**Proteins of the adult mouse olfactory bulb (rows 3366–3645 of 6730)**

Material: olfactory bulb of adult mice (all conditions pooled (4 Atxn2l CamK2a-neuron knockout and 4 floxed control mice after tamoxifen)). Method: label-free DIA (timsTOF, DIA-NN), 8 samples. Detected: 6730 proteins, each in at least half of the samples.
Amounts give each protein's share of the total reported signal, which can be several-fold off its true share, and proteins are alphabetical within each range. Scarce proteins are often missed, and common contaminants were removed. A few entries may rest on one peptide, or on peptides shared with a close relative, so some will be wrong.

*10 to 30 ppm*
gene	protein	matched_species
ABCA5		
ACOT9		
AIF1		
AIMP1		
AMER2		
ANAPC4		
ANKRD34A		
ANLN		
ANXA4		
AP4B1		
APEH		
APOD		
ARFGAP2		
ARHGAP22		
ARHGAP39		
ASTN2		
ATP6AP1		
BAZ1B		
BICD1		
BICD2		
BLTP2		
BMERB1		
BPGM		
C1orf198	Chromosome 1 open reading frame 198	Moschus moschiferus
CA11		
CAB39L		
CACNB2		
CAMLG		
CARM1		
CBLN1		
CCDC85A		
CDH10		
CDK9		
CDS1		
CHD5		
CHL1		
CIAO2B		
COL12A1		
COL1A1		
COLEC12		
COQ3		
CPD		
CPEB4		
CRYL1		
CSNK1D		
CTPS2		
CUX1		
DCAF11		
DES		
DGKH		
DIP2A		
DNAJB5		
DNAJC3		
DOCK11		
DSCAML1		
DYNLL1		
EDF1		
EDIL3		
EFL1		
EFNB1		
EGFR		
EGLN1		
EIF2B2		
ELAC1		
ELP3		
EVI5L		
EXOSC9		
FBLL1		
FDPS		
FGF12		
GALK2		
GALNT16		
GCC2		
GDE1		
GID8		
GIPC2		
GIT2		
GK2		
GLCCI1		
GNA12		
GNB3		
GNPDA1		
GNPDA2		
GOLGA2		
GPCPD1		
GPT2		
GRIA4		
GRIN2A		
GTDC1		
GYG1		
HADH		
HCLS1		
HDAC5		
HDGFL2		
HEATR5B		
HECTD3		
HECW2		
HERC1		
HSBP1		
HSD17B11		
HSPA13		
HTRA2		
HYPK		
IFT81		
IGF1R		
INTS3		
ITFG1		
JPT2		
KCNA4		
KCNN2		
KLHL3		
L2HGDH		
LEMD2		
LLGL2		
LPIN2		
LRSAM1		
MAP3K4		
MB21D2		
MCEE		
MCTP1		
MCUB		
MDGA2		
MEA1		
MED1		
MEIS2		
MFAP1		
MRPL13		
MRPL14		
MRPL21		
MRPL41		
MRPS16		
MRPS5		
MSRB2		
MTUS2		
NAA10		
NAA25		
NCK2		
NCLN		
NCOA5		
NDUFAF6		
NHSL1		
NID1		
NLGN1		
NOCT		
NQO2		
NRG2		
NT5DC2		
NT5M		
NUP153		
NYAP2		
OMP		
OPHN1		
OXNAD1		
PAK5		
PBDC1		
PCDHGC5		
PCSK2		
PDXDC1		
PGM2		
PHACTR2		
PHKA1		
PHLDA1		
PIGT		
PIP5K1A		
PITHD1		
PLA2G6		
PLEKHA1		
PLEKHA2		
PLRG1		
POLD1		
POLDIP2		
POLR2G		
PPIP5K2		
PPP1R10		
PPP2R2C		
PPP2R2D		
PRCC		
PRKACA		
PRPF38B		
PRPH		
QARS1		
R3HDM1		
RABIF		
RALBP1		
RALYL		
RANBP10		
RANBP2		
RAP2C		
RASA2		
RASGRP2		
RBBP6		
RBM10		
RBM4B		
RCAN1		
RCAN2		
RFK		
RGS7BP		
RIMOC1		
RIMS2		
RIPOR1		
RLBP1		
RMND5A		
Rnf113a	Ring finger protein 113A1	Peromyscus maniculatus
RNMT		
RPL26		
RPL38		
RPS6KA1		
RSRC2		
RTN4IP1		
S100a16	Protein S100	Cephalopterus ornatus
SARM1		
SASH1		
SBF2		
SCARB2		
SCRN3		
SEC11C		
SEC23B		
SLC24A3		
SLC25A42		
SLC25A44		
SLC38A3		
SLC44A2		
SLC4A8		
SLU7		
SMARCD2		
SMCR8		
SNCG		
SNTB2		
SNX24		
SNX32		
SORL1		
SP4		
SPCS2		
SPOCK1		
SPRED1		
STAG1		
STK25		
SUOX		
SV2B		
TBC1D13		
TBCD		
TENM3		
TEX2		
THOC1		
TMED5		
TMEM161B	Transmembrane protein 161B	Phocoena sinus
TMEM178A	Transmembrane protein 178A	Apteryx mantelli
TMEM201	Transmembrane protein 201 isoform X1	Panthera pardus
TNRC6B		
TOM1L1		
TOMM7		
TRAPPC11		
TRAPPC2L		
TRIM23		
TRIM33		
TTC9C		
UAP1		
UBE2G1		
UBE2H		
UBLCP1		
UBP1		
ULK3		
UMPS		
USP48		
UTP23		
WDR20		
WDR45		
WDR91		
WIPI2		
WWC1		
XPR1		
XXYLT1		
YAP1		
ZBTB7A		
ZC3H14		
ZDHHC17		
ZFTRAF1		
ZFYVE21		
ZHX1		
ZNF143		